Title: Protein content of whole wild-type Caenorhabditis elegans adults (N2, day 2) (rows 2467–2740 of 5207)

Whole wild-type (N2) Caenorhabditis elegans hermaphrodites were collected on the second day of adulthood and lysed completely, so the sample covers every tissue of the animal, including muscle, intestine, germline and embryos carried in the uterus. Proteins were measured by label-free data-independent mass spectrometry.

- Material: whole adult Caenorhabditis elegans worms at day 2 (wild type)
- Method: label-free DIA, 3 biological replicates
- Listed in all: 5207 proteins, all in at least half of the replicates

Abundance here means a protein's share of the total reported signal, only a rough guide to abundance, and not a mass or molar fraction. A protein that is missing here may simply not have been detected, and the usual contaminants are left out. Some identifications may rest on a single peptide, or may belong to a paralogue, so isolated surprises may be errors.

Rank,Gene,Protein id,Description,Abundance (ppm),Detected in
2467,clec-41,P90732,Cubilin,31,3/3
2468,timp-1,Q21267,NTR domain-containing protein,31,3/3
2469,daf-25,Q9N3Q8,Dauer abnormal formation protein 25,31,3/3
2470,ndus-8,Q22619,"Probable NADH dehydrogenase [ubiquinone] iron-sulfur protein 8, mitochondrial",31,3/3
2471,CELE_Y65B4A.8,Q9BL56,Cytidyltransferase-like domain-containing protein,31,3/3
2472,CELE_Y38F2AR.12,A0A9S2,5-oxoprolinase,31,3/3
2473,cdk-12,P46551,Cyclin-dependent kinase 12,31,3/3
2474,CELE_H35B03.2,V6CJB4,Ribonuclease P protein subunit p30,31,3/3
2475,golg-4,A0A3P6PCP8,GRIP domain-containing protein,31,3/3
2476,glel-1,Q9XW62,RanBD1 domain-containing protein,31,3/3
2477,CELE_W09D10.4,O18183,Protein phosphatase,31,3/3
2478,trmt-6,Q94416,tRNA (adenine(58)-N(1))-methyltransferase non-catalytic subunit TRM6,30,3/3
2479,gba-4,Q9UB00,Putative glucosylceramidase 4,30,3/3
2480,sel-2,Q19317,Putative neurobeachin homolog,30,3/3
2481,sec-16A.1,P34643,Protein transport protein sec-16A.1,30,3/3
2482,hil-2/hil-6,P15796,Histone H1.2,30,3/3
2483,C26F1.3,Q18232,Uncharacterized protein C26F1.3,30,3/3
2484,CELE_F54D11.4,A0A486WXG9,DEK_C domain-containing protein,30,3/3
2485,rsp-7,O01159,"Probable splicing factor, arginine/serine-rich 7",30,3/3
2486,C50D2.7,Q86S40,Probable ADP-dependent glucokinase,30,3/3
2487,sth-1,G5ECQ4,Novel protein,30,3/3
2488,otub-3,F5GU86,OTU domain-containing protein,30,3/3
2489,gcsh-1,O62122,Glycine cleavage system H protein,30,3/3
2490,dad-1,P52872,Dolichyl-diphosphooligosaccharide--protein glycosyltransferase subunit dad-1,30,3/3
2491,trx-4,Q9TXY8,Thioredoxin,30,3/3
2492,CELE_D2030.2,P90788,"ATP-dependent Clp protease ATP-binding subunit clpX-like, mitochondrial",30,3/3
2493,C04F5.8,Q9GZD0,tRNA (guanine(46)-N(7))-methyltransferase,30,3/3
2494,clk-1,P48376,"NADPH-dependent 3-demethoxyubiquinone 3-hydroxylase, mitochondrial",30,3/3
2495,tns-1,H2L045,Tensin homolog,30,3/3
2496,C39E9.12,Q18546,SAP domain-containing protein,30,3/3
2497,gip-2,G5EF84,Gamma-tubulin interacting protein 2,30,3/3
2498,C44B7.7,Q18596,gamma-glutamylcyclotransferase,30,3/3
2499,ctg-2,Q22467,CRAL-TRIO domain-containing protein,30,3/3
2500,inx-5,Q23027,Innexin-5,30,3/3
2501,CELE_W01F3.2,O62390,Uncharacterized protein,30,3/3
2502,CELE_Y57G11C.43,Q7YTI4,Protein KTI12 homolog,30,3/3
2503,CELE_ZK484.3,O44895,Histone H1,30,3/3
2504,dnj-9,P91243,J domain-containing protein,30,3/3
2505,B0272.4,P41942,Uncharacterized protein B0272.4,30,3/3
2506,CELE_Y48B6A.13,Q9U294,Diphosphomevalonate decarboxylase,30,3/3
2507,CELE_F39H12.3,Q20199,RIIa domain-containing protein,30,3/3
2508,ebp-1,Q9GRZ1,Microtubule End Binding Protein,30,3/3
2509,CELE_T24C12.3,Q22721,Carbohydrate kinase PfkB domain-containing protein,30,3/3
2510,gut-2,P92022,U6 snRNA-associated Sm-like protein LSm2,30,3/3
2511,abtm-1,G4SRS5,"Iron-sulfur clusters transporter ABCB7, mitochondrial",30,3/3
2512,CELE_ZK792.5,Q23591,Nucleolar protein 9,30,3/3
2513,lys-5,Q20967,Lysozyme-like protein 5,30,3/3
2514,eea-1,G5ED80,EEA1,30,3/3
2515,cest-32,Q95YC4,Carboxylic ester hydrolase,30,3/3
2516,lgc-34,O17274,Neurotransmitter-gated ion-channel ligand-binding domain-containing protein,29,3/3
2517,CELE_F22G12.4,O45398,ANK_REP_REGION domain-containing protein,29,3/3
2518,ptps-1,O02058,Putative 6-pyruvoyl tetrahydrobiopterin synthase,29,3/3
2519,rnp-6,Q9N3S4,Poly(U)-binding-splicing factor rnp-6,29,3/3
2520,B0280.9,P42000,U3 small nucleolar RNA-associated protein 18 homolog,29,3/3
2521,gln-1,Q95YD1,glutamine synthetase,29,3/3
2522,riok-2,Q95Q34,Serine/threonine-protein kinase RIO2,29,3/3
2523,cept-1,G5EC09,diacylglycerol cholinephosphotransferase,29,3/3
2524,crls-1,O01916,Cardiolipin synthase (CMP-forming),29,3/3
2525,CELE_Y48A6B.7,Q9XXD0,CMP/dCMP-type deaminase domain-containing protein,29,3/3
2526,C05C8.1,O16314,"ATP synthase subunit s, mitochondrial",29,3/3
2527,dnj-16,C1P627,J domain-containing protein,29,3/3
2528,itsn-1,A0A0K3AS36,Intersectin-1,29,3/3
2529,cmd-1,O16305,Calmodulin,29,3/3
2530,fbxa-101,G5EDX9,DUF38 domain-containing protein,29,3/3
2531,C27F2.10,Q95QU0,PCI domain-containing protein 2 homolog,29,3/3
2532,inx-15,O61786,Innexin,29,3/3
2533,gna-2,G5EC27,glucosamine-phosphate N-acetyltransferase,29,3/3
2534,F54F2.7,P34452,Uncharacterized protein F54F2.7,29,3/3
2535,rol-1,Q9NA83,Nematode cuticle collagen N-terminal domain-containing protein,29,2/3
2536,rmd-1,P34560,Regulator of microtubule dynamics protein 1,29,3/3
2537,CELE_ZK1010.2,G5EEZ0,DUF155 domain-containing protein,29,3/3
2538,CELE_W05F2.3,Q9TYT8,Transmembrane protein,29,3/3
2539,CELE_W06B4.1,Q23196,Lipase_3 domain-containing protein,29,3/3
2540,igcm-3,A0A8S4QC16,Ig-like domain-containing protein,29,3/3
2541,edc-3,Q21740,DFDF domain-containing protein,29,3/3
2542,abhd-11.2,O45707,sn-1-specific diacylglycerol lipase ABHD11,29,3/3
2543,mog-4/mog-5,O45244,Probable pre-mRNA-splicing factor ATP-dependent RNA helicase mog-4,29,3/3
2544,elo-3,P49191,Putative fatty acid elongase 3,29,3/3
2545,C15F1.1,A0A2C9C2Z6,ShKT domain-containing protein,29,3/3
2546,sahd-1,Q09374,Deoxynucleoside triphosphate triphosphohydrolase sahd-1,29,3/3
2547,CELE_T03D8.6,B5BM47,Gamma-glutamyltranspeptidase 1,29,3/3
2548,dcap-1,Q9N363,mRNA-decapping enzyme 1,29,3/3
2549,pad-1,Q9XW10,Protein pad-1,29,3/3
2550,CELE_R09F10.1,Q23030,Papain family cysteine protease,28,3/3
2551,CELE_Y38C1AA.1,H2KZW8,Phospholipid/glycerol acyltransferase domain-containing protein,28,3/3
2552,mpst-4,P91247,Putative thiosulfate sulfurtransferase mpst-4,28,3/3
2553,dnj-1,Q17438,DnaJ homolog subfamily B member 1,28,3/3
2554,Y75B8A.31,Q9XW78,FAM172 family protein homolog Y75B8A.31,28,3/3
2555,csc-1,O45952,Chromosome segregation and cytokinesis defective protein 1,28,3/3
2556,sap-49,Q09442,Splicing factor 3B subunit 4,28,3/3
2557,luc-7l3,Q8ITY5,Luc7-like protein 3,28,3/3
2558,skih-2,Q19103,Helicase SKI2W,28,3/3
2559,gbf-1,G5EGS5,Golgi-specific brefeldin A-resistance guanine nucleotide exchange factor 1 homolog,28,3/3
2560,nobh-1,Q9N3D3,RNA-binding protein NOB1,28,3/3
2561,ifo-1,Q20330,Intermediate Filament Organize,28,3/3
2562,ymel-1,P54813,ATP-dependent zinc metalloprotease YME1 homolog,28,3/3
2563,CELE_R186.8,Q7YTL0,"39S ribosomal protein L33, mitochondrial",28,3/3
2564,tmed-1,Q21336,GOLD domain-containing protein,28,3/3
2565,C27B7.9,Q7YTR9,INSulin related,28,3/3
2566,exo-3,G5EBR7,exodeoxyribonuclease III,28,3/3
2567,lonp-2,Q9XW87,"Lon protease homolog 2, peroxisomal",28,3/3
2568,nol-10,Q19974,NUC153 domain-containing protein,28,3/3
2569,CELE_K09A9.6,A8WHT8,Aspartyl/asparaginy/proline hydroxylase domain-containing protein,28,3/3
2570,unc-64,O16000,Syntaxin-1A homolog,28,3/3
2571,marg-1,H2KZY6,Pharyngeal MARGginal cell marker,28,3/3
2572,elpc-3,Q23651,Elongator complex protein 3,28,3/3
2573,CELE_K07A1.6,P90911,TIL domain-containing protein,28,3/3
2574,vha-4,G5EDB8,V-type proton ATPase 21 kDa proteolipid subunit c'',28,3/3
2575,trd-1,P41842,Tetratricopeptide repeat-containing protein trd-1,28,3/3
2576,sek-1,G5EDF7,Dual specificity mitogen-activated protein kinase kinase sek-1,28,3/3
2577,sna-3,Q9GYR5,NADAR domain-containing protein,28,3/3
2578,sago-1,A0A0T7CIX3,Piwi-like protein,28,3/3
2579,brp-1,Q9U1S2,Bypass of Response to Pheromone in yeast,28,3/3
2580,perm-3,Q9N4N3,ER membrane protein complex subunit 4,28,3/3
2581,CELE_R04F11.5,Q8WQD7,Mitochondrial import inner membrane translocase subunit Tim29,28,3/3
2582,CELE_F29B9.8,Q9GYI7,"Serpentine Receptor, class T",28,3/3
2583,npp-2,Q22078,Nuclear pore complex protein Nup85,28,3/3
2584,icp-1,G5EE37,Incenp-like protein ICP-1,28,3/3
2585,sto-1/unc-1/sto-4/…,Q19200,Stomatin-1,28,3/3
2586,CELE_Y53G8B.1,Q9N4S0,maleylacetoacetate isomerase,28,3/3
2587,npp-5,Q19131,Nuclear pore complex protein 5,28,3/3
2588,C35D10.1,Q8WQG1,ER membrane protein complex subunit 7 homolog,28,3/3
2589,CELE_F35F10.1,Q9GYT3,PAW domain-containing protein,28,3/3
2590,ttr-42,A2V8C3,Transthyretin-like family protein,28,3/3
2591,CELE_F02E9.1,O01314,Vacuolar ATPase assembly protein VMA22,28,3/3
2592,rde-4,G5EBF5,DRBM domain-containing protein,27,3/3
2593,CELE_Y61A9LA.10,Q9N306,Bms1-type G domain-containing protein,27,3/3
2594,hpo-40,Q23647,Hypersensitive to pore-forming toxin protein 40,27,3/3
2595,ttr-25,Q9XXQ6,TransThyretin-Related family domain,27,3/3
2596,CELE_T15B7.1,Q5ZR75,Fibrinogen C-terminal domain-containing protein,27,3/3
2597,npp-22,Q8I4N3,Nucleoporin ndc-1,27,3/3
2598,CELE_Y108G3AL.2,Q95Y35,Pre-mRNA-splicing factor 38,27,3/3
2599,CELE_Y22D7AL.15,Q965P1,LITAF domain-containing protein,27,3/3
2600,spt-4,Q9TZ93,Transcription elongation factor SPT4,27,3/3
2601,CELE_T13F3.6,O18089,T20D4.11-like domain-containing protein,27,3/3
2602,csn-4,Q9N359,COP9 signalosome complex subunit 4,27,3/3
2603,bcas-2,Q22417,Pre-mRNA-splicing factor SPF27,27,3/3
2604,bub-1,Q21776,Mitotic checkpoint serine/threonine-protein kinase bub-1,27,3/3
2605,edc-4,A0A8S4QCB9,FHA domain-containing protein,27,3/3
2606,sfxn-2,Q09972,Sidoreflexin,27,3/3
2607,pak-1,Q17850,Serine/threonine-protein kinase pak-1,27,3/3
2608,CELE_Y38E10A.17,Q9NAJ4,DUF3945 domain-containing protein,27,3/3
2609,CELE_Y10G11A.1,Q95ZJ9,5'-nucleotidase,27,3/3
2610,natc-1,O17003,Protein MAK10 homolog,27,3/3
2611,wbp-11,Q09556,WW domain-binding protein wbp-11,27,3/3
2612,gpx-3,Q95003,Glutathione peroxidase 3,27,3/3
2613,CELE_F58A6.1,Q20959,"Delta(3,5)-Delta(2,4)-dienoyl-CoA isomerase, mitochondrial",27,3/3
2614,ergi-3,Q93878,Endoplasmic reticulum-Golgi intermediate compartment protein 3,27,3/3
2615,CELE_T22B3.3,Q22660,Major sperm protein,27,3/3
2616,ubc-7,P34477,Probable ubiquitin-conjugating enzyme E2 7,27,3/3
2617,CELE_F30F8.9,Q8I4K3,Letm1 RBD domain-containing protein,27,3/3
2618,prp-9,Q22469,Matrin-type domain-containing protein,27,3/3
2619,hmgs-1,P54871,Hydroxymethylglutaryl-CoA synthase,27,3/3
2620,ZK512.4,P34642,Signal recognition particle 9 kDa protein,27,3/3
2621,ubql-1,G5EFF7,Ubiquilin,27,3/3
2622,tsr-2,Q2HQJ8,Pre-rRNA-processing protein TSR2 homolog,27,3/3
2623,smc-4,Q20060,Structural maintenance of chromosomes protein 4,27,3/3
2624,pbrm-1,G5EEY5,Bromo domain-containing protein,27,3/3
2625,mans-1,P90787,"alpha-1,2-Mannosidase",27,3/3
2626,par-1,Q9TW45,Serine/threonine-protein kinase par-1,27,3/3
2627,CELE_R193.2,Q9N5F6,VWFA domain-containing protein,27,3/3
2628,zig-7,O44730,Zwei Ig domain protein zig-7,27,3/3
2629,prx-3,Q18028,Peroxisomal biogenesis factor 3,27,3/3
2630,Y48A5A.1,Q9TYM6,Protein SHQ1 homolog,27,3/3
2631,C49C8.5,Q18705,Fibrinogen C-terminal domain-containing protein,27,3/3
2632,ppw-1,Q86NJ8,Piwi domain-containing protein,27,3/3
2633,srdh-1,Q21080,L-serine deaminase,27,3/3
2634,exos-2,Q95XD0,Exosome complex component RRP4 homolog,27,3/3
2635,C26B2.7,Q18196,"Cytochrome c oxidase assembly protein COX20, mitochondrial",27,3/3
2636,CELE_Y92H12A.5,W6RTG0,tRNA (32-2'-O)-methyltransferase regulator THADA,27,3/3
2637,CELE_F40G9.17,C0Z1Y9,26S proteasome non-ATPase regulatory subunit 10,27,3/3
2638,ger-1,G5EER4,GDP-L-fucose synthase,27,3/3
2639,metl-18,Q21069,protein-histidine N-methyltransferase,26,3/3
2640,C37H5.13,Q95Q68,Acyl-coenzyme A thioesterase 8,26,3/3
2641,pho-14,O17373,Histidine acid phosphatase,26,3/3
2642,C30H6.8,Q9XVR3,protein-disulfide reductase,26,3/3
2643,ncam-1,Q8MQ86,NCAM (Neural cell adhesion molecule) homolog,26,3/3
2644,snap-29,P83351,Soluble NSF attachment protein 29,26,3/3
2645,pdhk-2,Q02332,"Probable [pyruvate dehydrogenase (acetyl-transferring)] kinase, mitochondrial",26,3/3
2646,B0222.5,Q17457,BPTI/Kunitz inhibitor domain-containing protein,26,3/3
2647,T23G5.2,Q03606,CRAL-TRIO domain-containing protein T23G5.2,26,3/3
2648,kcc-2,H2KZC3,K+/Cl-Cotransporter,26,3/3
2649,pdxk-1,O01824,Putative pyridoxal kinase,26,3/3
2650,stc-1,Q20752,Heat shock 70 kDa protein 13,26,3/3
2651,C29G2.6,O16887,Uncharacterized protein C29G2.6,26,3/3
2652,CELE_F01F1.2,Q19093,COX assembly mitochondrial protein,26,3/3
2653,lrp-1,Q04833,Low-density lipoprotein receptor-related protein,26,3/3
2654,spp-3,Q22336,Saposin B-type domain-containing protein,26,3/3
2655,CELE_F53H4.2,Q93778,DUF19 domain-containing protein,26,3/3
2656,CELE_Y58A7A.1,D6RYD3,Copper transport protein,26,3/3
2657,C25H3.3,Q18187,Acyl-coenzyme A thioesterase 13,26,3/3
2658,smz-2,O02063,PDZ domain-containing protein,26,3/3
2659,rpoa-49,Q95X83,"RNA polymerase I associated factor, A49-like protein",26,3/3
2660,F44B9.2,P34423,Uncharacterized protein F44B9.2,26,3/3
2661,fmo-3,G5ECJ8,Flavin-containing monooxygenase,26,3/3
2662,znf-207,Q9U3S8,BED-type domain-containing protein,26,3/3
2663,ubxn-4,P34631,UBX domain-containing protein 4,26,3/3
2664,snu-66,O01524,SNU (Yeast Small NUclear ribonucleoprotein associated) homolog,26,3/3
2665,wdr-5.1,Q17963,WD repeat-containing protein wdr-5.1,26,3/3
2666,mrpl-16,Q22140,Large ribosomal subunit protein uL16m,26,3/3
2667,mce-1,G5EEG4,"Methylmalonyl-CoA epimerase, mitochondrial",26,3/3
2668,CELE_R11H6.5,O62349,DZF domain-containing protein,26,3/3
2669,mrpl-21,Q6A575,Large ribosomal subunit protein bL21m,26,3/3
2670,C45G9.5,Q09278,Uncharacterized protein C45G9.5,26,3/3
2671,ufm-1,P34661,Ubiquitin-fold modifier 1,26,3/3
2672,CELE_Y43F8C.5,Q9XWP2,SCP domain-containing protein,26,3/3
2673,kmo-1,Q21795,Kynurenine 3-monooxygenase,26,3/3
2674,nhl-2,Q19818,B box-type domain-containing protein,26,3/3
2675,hum-5,G5ECZ0,Myosin IA,26,3/3
2676,rnh-1.0,Q86MG7,Ribonuclease H1,26,2/3
2677,cyp-35a3,Q9N5I1,CYtochrome P450 family,25,3/3
2678,CELE_R09E12.9,Q4R148,DUF4440 domain-containing protein,25,3/3
2679,ZK1128.1,Q09644,"Protein arginine methyltransferase NDUFAF7 homolog, mitochondrial",25,3/3
2680,cdc-48.3/spas-1,Q21222,ATPase family protein 2 homolog,25,3/3
2681,col-179,O17642,Nematode cuticle collagen N-terminal domain-containing protein,25,2/3
2682,coa-5,Q9XW18,Cytochrome c oxidase assembly factor 5,25,3/3
2683,mua-3,P34576,Transmembrane cell adhesion receptor mua-3,25,3/3
2684,CELE_F41E6.12,O16465,DUF19 domain-containing protein,25,3/3
2685,CELE_Y38C1AA.7,Q9N431,DUF7087 domain-containing protein,25,3/3
2686,tag-131,Q9XXA7,Neuferricin homolog,25,3/3
2687,dhp-2/dhp-1,Q18677,Dihydropyrimidinase 2,25,3/3
2688,CELE_Y82E9BR.16,Q9BKR9,Major facilitator superfamily (MFS) profile domain-containing protein,25,3/3
2689,col-184,Q19470,Nematode cuticle collagen N-terminal domain-containing protein,25,3/3
2690,unc-96,H2KZR3,CRE-UNC-96 protein,25,3/3
2691,aak-2,Q95ZQ4,5'-AMP-activated protein kinase catalytic subunit alpha-2,25,3/3
2692,isy-1,Q20716,Protein isy-1,25,3/3
2693,C53H9.3,Q2A956,30S ribosomal protein S18,25,3/3
2694,pipp-4p,Q9BL29,"Phosphatidylinositol-4,5-bisphosphate 4-phosphatase",25,3/3
2695,tbc-14,A0A164D380,TBC1 domain family member 15,25,3/3
2696,dnj-23,Q22751,J domain-containing protein,25,3/3
2697,dao-2,Q86LS4,Domain of unknown function DB domain-containing protein,25,3/3
2698,CELE_Y41E3.7,A0A078BQL1,Golgi resident protein GCP60,25,3/3
2699,frg-1,O18282,Protein FRG1 homolog,25,3/3
2700,ZK686.2,P34668,Putative ATP-dependent RNA helicase ZK686.2,25,3/3
2701,mpst-3,H9G340,thiosulfate sulfurtransferase,25,3/3
2702,rep-1,Q9BKQ5,Rab proteins geranylgeranyltransferase component A 1,25,3/3
2703,C28C12.12,Q95QT5,DUF4806 domain-containing protein,25,3/3
2704,CELE_M106.3,Q0G840,Prostaglandin reductase 2,25,3/3
2705,C37H5.5,P91136,Nucleolar complex protein 3 homolog,25,3/3
2706,zmp-4,Q23227,Peptidase metallopeptidase domain-containing protein,25,3/3
2707,tag-281,Q9U3J3,Uncharacterized protein,25,3/3
2708,zyx-1,Q9U3F4,Zyxin,25,3/3
2709,psf-1,Q22019,Probable DNA replication complex GINS protein PSF1,25,3/3
2710,CELE_ZK742.3,Q23090,NADH:flavin oxidoreductase/NADH oxidase N-terminal domain-containing protein,25,3/3
2711,skat-1,P34479,Probable amino acid transporter skat-1,25,3/3
2712,mpdu-1,Q20157,Mannose-P-dolichol utilization defect 1 protein homolog,25,3/3
2713,tag-153,H2L031,NOT2/NOT3/NOT5 C-terminal domain-containing protein,25,3/3
2714,lpd-2,Q8IG68,LiPid Depleted,25,3/3
2715,nuaf-1,Q18726,"Probable complex I intermediate-associated protein 30, mitochondrial",25,3/3
2716,pfas-1,Q19311,Probable phosphoribosylformylglycinamidine synthase,25,3/3
2717,CELE_D1086.11,C6KRN4,DUF19 domain-containing protein,25,3/3
2718,CELE_Y54G11A.17,C0Z3L6,L51_S25_CI-B8 domain-containing protein,25,3/3
2719,coa-7,Q23450,Cytochrome c oxidase assembly factor 7 homolog,25,3/3
2720,nit-1,Q23384,CN hydrolase domain-containing protein,25,3/3
2721,chpf-1,Q23643,EF-hand domain-containing protein,25,3/3
2722,gla-3,O02289,C3H1-type domain-containing protein,25,3/3
2723,cchl-1,P53703,Probable holocytochrome-c-type synthase,25,3/3
2724,C33A12.3,Q18357,UPF0462 protein C4orf33 homolog,25,3/3
2725,atgp-1,Q9XVU3,alpha-glucosidase,25,3/3
2726,lnp-1,Q17667,Endoplasmic reticulum junction formation protein lunapark-1,25,3/3
2727,C31H5.6,B3WFZ3,BAAT/acyl-CoA thioester hydrolase protein,25,3/3
2728,ekl-1,Q19731,Tudor domain-containing protein,25,3/3
2729,CELE_T12G3.4,Q22437,Strictosidine synthase conserved region domain-containing protein,25,3/3
2730,CELE_F07A11.4,Q19132,ubiquitinyl hydrolase 1,24,3/3
2731,gtf-2H2C,P34567,General transcription factor IIH subunit 2,24,3/3
2732,zig-9,Q95Y79,Ig-like domain-containing protein,24,3/3
2733,htp-1,Q20305,HORMA domain-containing protein,24,3/3
2734,mes-2,O17514,Histone-lysine N-methyltransferase mes-2,24,3/3
2735,casc-3,G5EDE4,Protein CASC3,24,3/3
2736,spp-5,Q86FL8,Saposin B-type domain-containing protein,24,3/3
2737,dph-2,Q09454,2-(3-amino-3-carboxypropyl)histidine synthase subunit 2,24,3/3
2738,uso-1,G5EGG0,Uso1_p115_head domain-containing protein,24,3/3
2739,CELE_F29C6.1,G5ECA2,TCTP domain-containing protein,24,3/3
2740,ubc-25,Q93571,Ubiquitin-conjugating enzyme E2 25,24,3/3